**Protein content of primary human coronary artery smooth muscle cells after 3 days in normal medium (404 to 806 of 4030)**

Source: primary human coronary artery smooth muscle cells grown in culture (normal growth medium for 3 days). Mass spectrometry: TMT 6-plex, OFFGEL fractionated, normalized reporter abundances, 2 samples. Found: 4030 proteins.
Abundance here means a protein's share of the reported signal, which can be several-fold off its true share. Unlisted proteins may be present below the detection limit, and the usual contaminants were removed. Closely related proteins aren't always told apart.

| gene | description | amount (ppm) |
| --- | --- | --- |
| DARS1 | Aspartate--tRNA ligase, cytoplasmic | 560 |
| B3KN57 | cDNA FLJ13654 fis, clone PLACE1011477, highly similar to Sorting nexin-2 | 560 |
| MLEC | Malectin | 560 |
| ATP6V1A | V-type proton ATPase catalytic subunit A | 560 |
| ERLIN2 | Erlin-2 | 560 |
| HEL103 | Signal recognition particle subunit SRP72 | 560 |
| ETFB | Electron transfer flavoprotein subunit beta | 560 |
| PSMD12 | 26S proteasome non-ATPase regulatory subunit 12 | 550 |
| RNF213 | E3 ubiquitin-protein ligase RNF213 | 550 |
| COL6A1 | Collagen alpha-1(VI) chain | 550 |
| CAPN2 | Calpain-2 catalytic subunit | 550 |
| RPS21 | Small ribosomal subunit protein eS21 | 540 |
| RAD23B | UV excision repair protein RAD23 homolog B | 540 |
| UBR4 | E3 ubiquitin-protein ligase UBR4 | 540 |
| CSRP1 | Cysteine and glycine-rich protein 1 | 540 |
| FAM114A1 | Protein NOXP20 | 540 |
| FKBP3 | Peptidyl-prolyl cis-trans isomerase FKBP3 | 540 |
| PRPF8 | Pre-mRNA-processing-splicing factor 8 | 530 |
| HEL60 | Epididymis luminal protein 60 | 530 |
| SERPINE1 | Serpin peptidase inhibitor, clade E (Nexin, plasminogen activator inhibitor type 1), member 1, isoform CRA_b | 530 |
| CS | Citrate synthase | 530 |
| PRDX6 | Peroxiredoxin-6 | 530 |
| EEF1B2 | Eukaryotic translation elongation factor 1 beta 2, isoform CRA_a | 530 |
| NOMO1 | Nodal modulator 1 | 530 |
| TPP2 | Tripeptidyl-peptidase 2 | 530 |
| EIF4G2 | Eukaryotic translation initiation factor 4 gamma 2 | 520 |
| XPO1 | Exportin-1 | 520 |
| A0A140VK65 | Testicular secretory protein Li 65 | 520 |
| DST | Dystonin | 520 |
| SERPINB6 | Serpin B6 | 520 |
| PSMD11 | 26S proteasome non-ATPase regulatory subunit 11 | 520 |
| SNX6 | Sorting nexin-6 | 520 |
| RANBP2 | E3 SUMO-protein ligase RanBP2 | 520 |
| RPS18 | Small ribosomal subunit protein uS13 | 520 |
| DDX5 | Probable ATP-dependent RNA helicase DDX5 | 520 |
| PGM2 | Phosphopentomutase | 520 |
| WASHC2C | WASH complex subunit 2C | 520 |
| RDX | Radixin | 520 |
| NEXN | Nexilin | 510 |
| PPA2 | Inorganic pyrophosphatase 2, mitochondrial | 510 |
| SEC23IP | SEC23-interacting protein | 510 |
| HSPB1 | Heat shock protein beta-1 | 510 |
| LMCD1 | LIM and cysteine-rich domains protein 1 | 510 |
| YA61 | Drug-sensitive protein 1 | 510 |
| RAB3GAP2 | Rab3 GTPase-activating protein non-catalytic subunit | 510 |
| Q59HH3 | Trifunctional purine biosynthetic protein adenosine-3 | 510 |
| EIF3C | Eukaryotic translation initiation factor 3 subunit C | 510 |
| PCYOX1 | Prenylcysteine oxidase 1 | 510 |
| AIFM1 | Apoptosis-inducing factor 1, mitochondrial | 500 |
| SCPEP1 | Retinoid-inducible serine carboxypeptidase | 500 |
| RPS10-NUDT3 | RPS10-NUDT3 readthrough | 500 |
| ARPC1B | Actin-related protein 2/3 complex subunit | 500 |
| DNM1L | Dynamin-1-like protein | 500 |
| NUDC | Nuclear migration protein nudC | 500 |
| H3BNC9 | Cytoplasmic polyadenylation element-binding protein 1 | 500 |
| KARS1 | Lysine--tRNA ligase | 500 |
| B2R6J2 | cDNA, FLJ92973, highly similar to Homo sapiens villin 2 (ezrin) (VIL2), mRNA | 500 |
| EML4 | Echinoderm microtubule-associated protein-like 4 | 500 |
| ACSL4 | Long-chain-fatty-acid--CoA ligase 4 | 500 |
| GLRX3 | Glutaredoxin-3 | 490 |
| EIF3H | Eukaryotic translation initiation factor 3 subunit H | 490 |
| HARS1 | Histidine--tRNA ligase, cytoplasmic | 490 |
| ETFA | Electron-transfer-flavoprotein alpha polypeptide isoform 1 | 490 |
| CRYAB | Alpha B crystallin | 490 |
| ABCE1 | ATP-binding cassette sub-family E member 1 | 490 |
| RSU1 | Ras suppressor protein 1 | 490 |
| AP3D1 | AP-3 complex subunit delta-1 | 490 |
| GSTM3 | Glutathione S-transferase Mu 3 | 490 |
| TFG/ALK | Tyrosine-protein kinase receptor | 490 |
| FH | Fumarate hydratase isoform 1 | 490 |
| HSD17B12 | Very-long-chain 3-oxoacyl-CoA reductase | 490 |
| CAPRIN1 | Caprin-1 | 490 |
| TXLNA | Alpha-taxilin | 490 |
| CAV1 | Caveolin | 490 |
| ARHGAP1 | Rho GTPase-activating protein 1 | 490 |
| S100A10 | S100 calcium binding protein A10 (Annexin II ligand, calpactin I, light polypeptide (P11)), isoform CRA_b | 490 |
| PSMC1 | Proteasome (Prosome, macropain) 26S subunit, ATPase, 1 | 490 |
| MYDGF | Myeloid-derived growth factor | 490 |
| NONO | Non-POU domain containing octamer-binding isoform 1 | 490 |
| LMNB1 | Lamin-B1 | 490 |
| EIF3L | Eukaryotic translation initiation factor 3 subunit L | 490 |
| HNRNPUL2 | Heterogeneous nuclear ribonucleoprotein U-like protein 2 | 490 |
| EIF2S3 | Eukaryotic translation initiation factor 2 subunit 3 | 480 |
| B2R959 | cDNA, FLJ94229, highly similar to Homo sapiens heterogeneous nuclear ribonucleoprotein L (HNRPL),mRNA | 480 |
| RPL13A | 60S ribosomal protein L13a | 480 |
| MPRIP | Myosin phosphatase Rho-interacting protein | 480 |
| PSMA4 | Proteasome subunit alpha type-4 | 480 |
| PSMA3 | Proteasome subunit alpha type-3 | 480 |
| NDUFS1 | Mitochondrial NADH-ubiquinone oxidoreductase 75 kDa subunit | 480 |
| NMT1 | Glycylpeptide N-tetradecanoyltransferase 1 | 480 |
| GLUD1 | Epididymis tissue sperm binding protein Li 18mP | 480 |
| THRAP3 | Thyroid hormone receptor-associated protein 3 | 480 |
| A4UCT1 | Glyceraldehyde 3-phosphate dehydrogenase | 470 |
| TUBB3 | Tubulin beta-3 chain | 470 |
| ACTR3 | ARP3 actin-related protein 3 homolog (Yeast), isoform CRA_a | 470 |
| Q9Y3E8 | CGI-150 protein | 470 |
| ECPAS | Proteasome adapter and scaffold protein ECM29 | 470 |
| HEBP1 | Heme binding protein 1, isoform CRA_a | 470 |
| IFIT3 | Interferon-induced protein with tetratricopeptide repeats 3, isoform CRA_a | 470 |
| DDX19A | ATP-dependent RNA helicase DDX19A | 470 |
| SBDS | Shwachman-Bodian-Diamond syndrome isoform 1 | 470 |
| HEL-75 | Glutathione reductase | 470 |
| PRDX2 | Peroxiredoxin-2 | 470 |
| SEC23A | Protein transport protein Sec23A | 470 |
| PRDX3 | Thioredoxin-dependent peroxide reductase, mitochondrial | 470 |
| FKBP9 | Peptidylprolyl isomerase | 470 |
| PRKG1 | cGMP-dependent protein kinase 1 | 470 |
| A0A140VK39 | Protein phosphatase methylesterase 1 | 460 |
| ERP44 | Endoplasmic reticulum resident protein 44 | 460 |
| ALCAM | CD166 antigen | 460 |
| SEC63 | SEC63-like (S. cerevisiae) | 460 |
| A8K088 | cDNA FLJ78614, highly similar to Homo sapiens eukaryotic translation initiation factor 4A, isoform 1 (EIF4A1), mRNA | 460 |
| DBN1 | Drebrin A | 460 |
| PITRM1 | Presequence protease, mitochondrial | 460 |
| CUL4B | Cullin-4B | 460 |
| RNPEP | Aminopeptidase B | 460 |
| YKT6 | SNARE protein Ykt6 | 460 |
| RALA | Ras-related protein Ral-A | 460 |
| SFPQ | Splicing factor, proline- and glutamine-rich | 460 |
| FTH1 | Ferritin | 460 |
| PFDN5 | Prefoldin subunit 5 | 460 |
| PLOD1 | Procollagen-lysine 1, 2-oxoglutarate 5-dioxygenase 1, isoform CRA_a | 460 |
| SUCLG2 | Succinate--CoA ligase [GDP-forming] subunit beta, mitochondrial | 460 |
| SSR3 | Translocon-associated protein subunit gamma | 460 |
| LRRFIP1 | Leucine rich repeat (In FLII) interacting protein 1, isoform CRA_c | 450 |
| ROCK2 | Rho-associated protein kinase | 450 |
| ADRM1 | Proteasomal ubiquitin receptor ADRM1 | 450 |
| MANF | Mesencephalic astrocyte-derived neurotrophic factor | 450 |
| PLXNB2 | Plexin-B2 | 450 |
| A0A140VJZ1 | Ubiquitin carboxyl-terminal hydrolase | 450 |
| ZMPSTE24 | CAAX prenyl protease 1 homolog | 450 |
| SNRPA | U1 small nuclear ribonucleoprotein A | 450 |
| ERO1A | ERO1-like protein alpha | 450 |
| TUBA1C | Tubulin alpha-1C chain | 450 |
| PRPS1 | Ribose-phosphate pyrophosphokinase | 450 |
| CHCHD3 | MICOS complex subunit MIC19 | 450 |
| ECE1 | Endothelin-converting enzyme 1 | 450 |
| NES | Nestin, isoform CRA_c | 450 |
| B7Z6Q5 | Beta-galactosidase | 450 |
| Q8WVX7 | Ribosomal protein S19 | 450 |
| USP9X | Ubiquitin carboxyl-terminal hydrolase 9X | 450 |
| ATP6V1H | V-type proton ATPase subunit H | 450 |
| CAP2 | Adenylyl cyclase-associated protein 2 | 450 |
| ATOX1 | Copper transport protein ATOX1 | 450 |
| EPHX1 | EPHX1 protein | 450 |
| A8K3A8 | cDNA FLJ75085, highly similar to Homo sapiens glutaminyl-tRNA synthetase (QARS), mRNA | 440 |
| CRIP2 | Cysteine-rich protein 2 | 440 |
| UBAP2L | Ubiquitin-associated protein 2-like | 440 |
| RANGAP1 | Ran GTPase activating protein 1, isoform CRA_d | 440 |
| DLD | Dihydrolipoyl dehydrogenase | 440 |
| PDIA6 | Protein disulfide-isomerase A6 | 440 |
| CTSA | Carboxypeptidase | 440 |
| CD9 | Tetraspanin | 440 |
| RPL8 | Large ribosomal subunit protein uL2 | 440 |
| MIA3 | Transport and Golgi organization protein 1 homolog | 440 |
| SF3B2 | Splicing factor 3B subunit 2 | 440 |
| EIF1AX | Eukaryotic translation initiation factor 1A, X-chromosomal | 440 |
| ATP5PD | ATP synthase peripheral stalk subunit d, mitochondrial | 430 |
| RSL1D1 | Ribosomal L1 domain-containing protein 1 | 430 |
| RPL21 | RPL21 protein | 430 |
| SKIC3 | Superkiller complex protein 3 | 430 |
| LACTB | Serine beta-lactamase-like protein LACTB, mitochondrial | 430 |
| PTGES3 | Prostaglandin E synthase 3 | 430 |
| DNM2 | Dynamin-2 | 430 |
| FAM120A | Constitutive coactivator of PPAR-gamma-like protein 1 | 430 |
| DDOST | Dolichyl-diphosphooligosaccharide--protein glycosyltransferase 48 kDa subunit | 430 |
| CTNND1 | Catenin delta-1 | 430 |
| B2R4D5 | Actin-related protein 2/3 complex subunit 3 | 430 |
| ATP6V1C1 | V-type proton ATPase subunit C 1 | 430 |
| HINT1 | Adenosine 5'-monophosphoramidase HINT1 | 430 |
| RCN1 | Reticulocalbin-1 | 420 |
| ADIRF | Adipogenesis regulatory factor | 420 |
| SNRNP200 | U5 small nuclear ribonucleoprotein 200 kDa helicase | 420 |
| PACSIN2 | Protein kinase C and casein kinase substrate in neurons protein 2 | 420 |
| MYLK | Myosin light chain kinase, smooth muscle | 420 |
| AHCYL1 | Adenosylhomocysteinase | 420 |
| B4DPZ3 | cDNA FLJ53290, highly similar to Cytoplasmic dynein 1 intermediate chain 2 | 420 |
| ST13 | Hsc70-interacting protein | 420 |
| HP1BP3 | Heterochromatin protein 1-binding protein 3 | 420 |
| CSDE1 | Cold shock domain containing E1, RNA-binding, isoform CRA_a | 420 |
| RPS20 | Small ribosomal subunit protein uS10 | 420 |
| DDX3X | ATP-dependent RNA helicase DDX3X | 420 |
| PTBP1 | Polypyrimidine tract-binding protein 1 | 420 |
| SH3GL1 | Endophilin-A2 | 420 |
| RPL12 | Large ribosomal subunit protein uL11 | 420 |
| ROCK1 | Rho-associated protein kinase | 420 |
| FLOT2 | Flotillin-2 | 410 |
| hCG_2001986 | HCG2001986, isoform CRA_a | 410 |
| DPP3 | Dipeptidyl peptidase 3 | 410 |
| PAICS | Phosphoribosylaminoimidazole carboxylase, phosphoribosylaminoimidazole succinocarboxamide synthetase, isoform CRA_c | 410 |
| B2RDE8 | cDNA, FLJ96580, highly similar to Homo sapiens hepatoma-derived growth factor (high-mobility group protein 1-like) (HDGF), mRNA | 410 |
| MARCKS | Myristoylated alanine-rich C-kinase substrate | 410 |
| CDC42BPB | CDC42 binding protein kinase beta (DMPK-like), isoform CRA_a | 410 |
| MAGED2 | Melanoma-associated antigen D2 | 410 |
| RPL31 | Large ribosomal subunit protein eL31 | 410 |
| DRG2 | Developmentally-regulated GTP-binding protein 2 | 410 |
| RNH1 | Ribonuclease inhibitor | 410 |
| SHMT2 | Serine hydroxymethyltransferase, mitochondrial | 410 |
| TNKS1BP1 | 182 kDa tankyrase-1-binding protein | 410 |
| SCARB2 | Lysosome membrane protein 2 | 410 |
| APEH | Acylamino-acid-releasing enzyme | 410 |
| NUCB2 | Nucleobindin 2, isoform CRA_b | 410 |
| KHSRP | Far upstream element-binding protein 2 | 400 |
| PSMB1 | Proteasome subunit beta type-1 | 400 |
| FGF2 | Fibroblast growth factor | 400 |
| RAB13 | RAB13 protein | 400 |
| MAT2A | S-adenosylmethionine synthase isoform type-2 | 400 |
| MTDH | Metadherin, isoform CRA_a | 400 |
| RPS14 | Small ribosomal subunit protein uS11 | 400 |
| A8K0T9 | cDNA FLJ75422, highly similar to Homo sapiens capping protein (actin filament) muscle Z-line, alpha 1, mRNA | 400 |
| AP1B1 | AP-1 complex subunit beta-1 | 400 |
| AKR1A1 | Aldo-keto reductase family 1 member A1 | 400 |
| MAPRE1 | Microtubule-associated protein RP/EB family member 1 | 400 |
| CRYZ | Quinone oxidoreductase | 400 |
| SERPINB1 | Leukocyte elastase inhibitor | 400 |
| S100A4 | Protein S100-A4 | 400 |
| PRKACA | Protein kinase, cAMP-dependent, catalytic, alpha, isoform CRA_c | 400 |
| ITGA1 | Integrin alpha-1 | 400 |
| TUBB6 | Tubulin beta-6 chain | 390 |
| CYFIP1 | Cytoplasmic FMR1-interacting protein 1 | 390 |
| YBX1 | Y-box-binding protein 1 | 390 |
| HEL-S-28 | Epididymis secretory protein Li 28 | 390 |
| SDF4 | Stromal cell derived factor 4, isoform CRA_c | 390 |
| MATR3 | Matrin-3 | 390 |
| DNAJC10 | DnaJ homolog subfamily C member 10 | 390 |
| SRM | Spermidine synthase | 390 |
| GALNT2 | Polypeptide N-acetylgalactosaminyltransferase | 390 |
| PCMT1 | Protein-L-isoaspartate O-methyltransferase | 390 |
| SRP68 | Signal recognition particle subunit SRP68 | 390 |
| EXOC7 | Exocyst complex component 7 | 390 |
| EIF3S2 | Eukaryotic translation initiation factor 3 subunit I | 390 |
| CEP170 | Centrosomal protein 170kDa | 390 |
| P3H1 | Prolyl 3-hydroxylase 1 | 390 |
| PSMA1 | Proteasome subunit alpha type-1 | 390 |
| SLK | STE20-like serine/threonine-protein kinase | 390 |
| PICALM | Phosphatidylinositol binding clathrin assembly protein, isoform CRA_i | 390 |
| SRP54 | Signal recognition particle subunit SRP54 | 390 |
| ARF1 | ADP-ribosylation factor 1, isoform CRA_a | 390 |
| OXCT1 | Succinyl-CoA:3-ketoacid coenzyme A transferase 1, mitochondrial | 380 |
| ALDH7A1 | Alpha-aminoadipic semialdehyde dehydrogenase | 380 |
| RPL32 | 60S ribosomal protein L32 | 380 |
| B4DPP6 | cDNA FLJ54371, highly similar to Serum albumin | 380 |
| CTPS1 | CTP synthase 1 | 380 |
| A0A140VJS3 | Testicular tissue protein Li 149 | 380 |
| MYO9B | Unconventional myosin-IXb | 380 |
| RPS28 | Small ribosomal subunit protein eS28 | 380 |
| HEL20 | Epididymis luminal protein 20 | 380 |
| SARS | Serine--tRNA ligase, cytoplasmic | 380 |
| LONP1 | Lon protease homolog, mitochondrial | 380 |
| A8K9D8 | cDNA FLJ78129, highly similar to Homo sapiens reversion-inducing-cysteine-rich protein with kazal motifs (RECK), mRNA | 380 |
| EXOC2 | Exocyst complex component 2, isoform CRA_a | 380 |
| E5KLL9 | Mitochondrial dynamin-like 120 kDa protein | 380 |
| CPNE3 | Copine III, isoform CRA_a | 380 |
| A8K7T4 | cDNA FLJ75774, highly similar to Homo sapiens lectin, mannose-binding 2 (LMAN2), mRNA | 380 |
| B7ZB83 | cDNA, FLJ79447, highly similar to Nucleosome assembly protein 1-like 4 | 380 |
| UPF1 | UPF1 regulator of nonsense transcripts homolog (Yeast), isoform CRA_b | 380 |
| A8K492 | cDNA FLJ76789, highly similar to Homo sapiens methionine-tRNA synthetase (MARS), mRNA | 370 |
| CFL2 | Cofilin 2 (Muscle), isoform CRA_a | 370 |
| HM13 | Signal peptide peptidase | 370 |
| BAG2 | BAG family molecular chaperone regulator 2 | 370 |
| RAB5C | RAB5C, member RAS oncogene family, isoform CRA_a | 370 |
| CYB5R3 | NADH-cytochrome b5 reductase 3 | 370 |
| A0A109NGN6 | Proteasome subunit alpha type | 370 |
| EIF3S9 | Eukaryotic translation initiation factor 3 subunit B | 370 |
| MFGE8 | Milk fat globule-EGF factor 8 protein, isoform CRA_a | 370 |
| DDX6 | Probable ATP-dependent RNA helicase DDX6 | 370 |
| MACROH2A1 | Core histone macro-H2A.1 | 370 |
| CTGF | Connective tissue growth factor | 370 |
| ADK | Adenosine kinase | 370 |
| hCG_2005638 | RNA helicase | 370 |
| EXOC6B | Exocyst complex component | 370 |
| A0A024QYS2 | Transmembrane 9 superfamily member | 370 |
| FILIP1L | Filamin A-interacting protein 1-like | 360 |
| HNRNPR | Heterogeneous nuclear ribonucleoprotein R | 360 |
| RAD50 | DNA repair protein RAD50 | 360 |
| SCRN1 | Secernin 1 | 360 |
| RHEB | Ras homolog enriched in brain | 360 |
| SDHB | Succinate dehydrogenase [ubiquinone] iron-sulfur subunit, mitochondrial | 360 |
| B2RAU5 | Sorting nexin | 360 |
| B3KME2 | cDNA FLJ10772 fis, clone NT2RP4000243, highly similar to Cartilage-associated protein | 360 |
| IARS2 | Isoleucine--tRNA ligase, mitochondrial | 360 |
| B4DJ30 | cDNA FLJ61290, highly similar to Neutral alpha-glucosidase AB | 360 |
| TGOLN2 | Trans-Golgi network integral membrane protein 2 | 360 |
| VAPB | VAMP (Vesicle-associated membrane protein)-associated protein B and C | 360 |
| MYO6 | Unconventional myosin-VI | 360 |
| AMPD2 | AMP deaminase | 360 |
| NACA | Nascent polypeptide-associated complex subunit alpha, muscle-specific form | 360 |
| FKBP1A | Peptidylprolyl isomerase | 360 |
| RUVBL1 | RuvB-like helicase | 360 |
| ALDH18A1 | Delta-1-pyrroline-5-carboxylate synthase | 360 |
| LMOD1 | Leiomodin-1 | 360 |
| PSMD8 | 26S proteasome non-ATPase regulatory subunit 8 | 360 |
| IPO7 | Importin-7 | 360 |
| FLOT1 | Flotillin-1 | 360 |
| LAMP1 | Lysosomal-associated membrane protein 1, isoform CRA_a | 360 |
| MTPN | Myotrophin | 360 |
| RAB1B | Ras-related protein Rab-1B | 360 |
| RRAGC | Ras-related GTP-binding protein C | 360 |
| ASCC3 | Activating signal cointegrator 1 complex subunit 3 | 350 |
| PRKCA | Protein kinase C alpha type | 350 |
| SUCLA2 | Succinate--CoA ligase | 350 |
| FHL2 | Four and a half LIM domains protein 2 | 350 |
| AK1 | Adenylate kinase isoenzyme 1 | 350 |
| RPS25 | Small ribosomal subunit protein eS25 | 350 |
| PSMD6 | 26S proteasome non-ATPase regulatory subunit 6 | 350 |
| BLMH | Bleomycin hydrolase | 350 |
| DKFZp686C0249 | Oxysterol-binding protein | 350 |
| NAA15 | N-alpha-acetyltransferase 15, NatA auxiliary subunit | 350 |
| UAP1 | UDP-N-acetylhexosamine pyrophosphorylase | 350 |
| NUCB1 | Nucleobindin-1 | 350 |
| OAT | Ornithine aminotransferase, mitochondrial | 350 |
| EIF3G | Eukaryotic translation initiation factor 3 subunit G | 350 |
| SQSTM1 | Sequestosome-1 | 350 |
| COX4I1 | Cytochrome c oxidase subunit 4 isoform 1, mitochondrial | 350 |
| SDHA | Succinate dehydrogenase [ubiquinone] flavoprotein subunit, mitochondrial | 350 |
| RPL10 | Ribosomal protein L10 isoform A | 350 |
| A8K335 | Gamma-glutamyl hydrolase | 350 |
| YWHAH | Tyrosine 3-monooxygenase/tryptophan 5-monooxygenase activation protein, eta polypeptide, isoform CRA_b | 350 |
| C14orf166 | RNA transcription, translation and transport factor protein | 350 |
| ASS1 | Argininosuccinate synthase | 340 |
| GOT2 | Aspartate aminotransferase | 340 |
| ME1 | NADP-dependent malic enzyme | 340 |
| GNAQ | Guanine nucleotide binding protein (G protein), q polypeptide, isoform CRA_c | 340 |
| ABCF2 | ATP-binding cassette, sub-family F (GCN20), member 2 | 340 |
| FLII | Protein flightless-1 homolog | 340 |
| PRCP | Prolylcarboxypeptidase (Angiotensinase C), isoform CRA_a | 340 |
| RPL22 | Large ribosomal subunit protein eL22 | 340 |
| EHD2 | EH-domain containing 2, isoform CRA_a | 340 |
| NOP56 | Nucleolar protein 56 | 340 |
| ACOT7 | Cytosolic acyl coenzyme A thioester hydrolase | 340 |
| VPS26A | Vacuolar protein sorting-associated protein 26A | 340 |
| APMAP | Adipocyte plasma membrane-associated protein | 340 |
| DNAJC3 | DnaJ homolog subfamily C member 3 | 340 |
| RPS13 | Small ribosomal subunit protein uS15 | 340 |
| RAB8A | Ras-related protein Rab-8A | 340 |
| CUL5 | Cullin-5 | 340 |
| ACSL1 | Long-chain-fatty-acid--CoA ligase 1 | 340 |
| EIF2S2 | Eukaryotic translation initiation factor 2, subunit 2 beta, 38kDa | 340 |
| SPATS2L | SPATS2-like protein | 340 |
| PRKAR2A | cAMP-dependent protein kinase type II-alpha regulatory subunit | 340 |
| RPS15A | Small ribosomal subunit protein uS8 | 340 |
| RPS5 | Small ribosomal subunit protein uS7 | 340 |
| B4DRM3 | cDNA FLJ54492, highly similar to Eukaryotic translation initiation factor 4B | 340 |
| HNRNPDL | Heterogeneous nuclear ribonucleoprotein D-like | 340 |
| PFDN2 | Prefoldin subunit 2 | 340 |
| HGS | Hepatocyte growth factor-regulated tyrosine kinase substrate | 330 |
| COTL1 | Coactosin-like protein | 330 |
| CUL3 | Cullin-3 | 330 |
| TJP1 | Tight junction protein 1 (Zona occludens 1), isoform CRA_a | 330 |
| COPS5 | COP9 constitutive photomorphogenic homolog subunit 5 (Arabidopsis), isoform CRA_a | 330 |
| CUTA | Protein CutA | 330 |
| B7Z6S9 | Glucosylceramidase | 330 |
| DYNC1LI2 | Cytoplasmic dynein 1 light intermediate chain 2 | 330 |
| RPS11 | Small ribosomal subunit protein uS17 | 330 |
| RPS15 | 40S ribosomal protein S15 | 330 |
| ARSB | Arylsulfatase B, isoform CRA_a | 330 |
| KHDRBS1 | KH domain-containing, RNA-binding, signal transduction-associated protein 1 | 330 |
| EXOC1 | Exocyst complex component 1, isoform CRA_b | 330 |
| HOOK3 | Protein Hook homolog 3 | 330 |
| AKR1C3 | Aldo-keto reductase family 1 member C3 | 330 |
| NUTF2 | Nuclear transport factor 2, isoform CRA_a | 330 |
| F4ZW63 | Interleukin enhancer-binding factor 2 | 330 |
| SEC24C | Protein transport protein Sec24C | 330 |
| HUWE1 | HECT, UBA and WWE domain containing 1, isoform CRA_b | 330 |
| RPL29 | 60S ribosomal protein L29 | 330 |
| RPLP2 | Large ribosomal subunit protein P2 | 330 |
| PHGDH | D-3-phosphoglycerate dehydrogenase | 330 |
| ALDH2 | Aldehyde dehydrogenase, mitochondrial | 330 |
| SAMD9 | Sterile alpha motif domain-containing protein 9 | 330 |
| SCFD1 | Sec1 family domain-containing protein 1 | 330 |
| PSMC6 | 26S proteasome regulatory subunit 10B | 330 |
| PSMC4 | Proteasome (Prosome, macropain) 26S subunit, ATPase, 4, isoform CRA_b | 330 |
| CD2AP | CD2-associated protein | 330 |
| PCBP2 | Poly(rC)-binding protein 2 | 330 |
| FYCO1 | FYVE and coiled-coil domain-containing protein 1 | 330 |
| MTAP | S-methyl-5'-thioadenosine phosphorylase | 330 |
| REEP5 | Receptor expression-enhancing protein 5 | 330 |
| PARP4 | Protein mono-ADP-ribosyltransferase PARP4 | 320 |
| HK2 | Hexokinase-2 | 320 |
| ATP6V0A1 | V-type proton ATPase 116 kDa subunit a 1 | 320 |
| AP3M1 | AP-3 complex subunit mu-1 | 320 |
| B2RDF5 | cDNA, FLJ96587, highly similar to Homo sapiens SUMO-1 activating enzyme subunit 2 (UBA2), mRNA | 320 |
| MAP7D1 | MAP7 domain-containing protein 1 | 320 |
| B2RA03 | cDNA, FLJ94640, highly similar to Homo sapiens keratin 18 (KRT18), mRNA | 320 |
| UBE2L3 | Ubiquitin-conjugating enzyme E2L 3, isoform CRA_a | 320 |
| IDE | Insulin-degrading enzyme | 320 |
| IDH3A | Isocitrate dehydrogenase [NAD] subunit alpha, mitochondrial | 320 |
| ARPC4-TTLL3 | Actin-related protein 2/3 complex subunit 4 | 320 |
| LETM1 | Mitochondrial proton/calcium exchanger protein | 320 |
| ELOB | Elongin-B | 320 |
| NEDD8-MDP1 | NEDD8-MDP1 readthrough | 320 |
| HLA-A | HLA class I histocompatibility antigen, A alpha chain | 320 |
| USP7 | Ubiquitin carboxyl-terminal hydrolase 7 | 320 |
| IVD | Isovalery CoA dehydrogenase | 320 |
| DNAJC13 | DnaJ homolog subfamily C member 13 | 320 |
| COPS4 | COP9 signalosome complex subunit 4 | 320 |
| SUPT16H | FACT complex subunit SPT16 | 320 |
| GMFB | Glia maturation factor beta | 320 |
| RAB5B | Ras-related protein Rab-5B | 320 |
| XPNPEP1 | Xaa-Pro aminopeptidase 1 | 320 |
| DKFZp686E1899 | Uncharacterized protein DKFZp686E1899 | 320 |
| PSMD10 | 26S proteasome non-ATPase regulatory subunit 10 | 320 |
| PLAA | Phospholipase A-2-activating protein | 310 |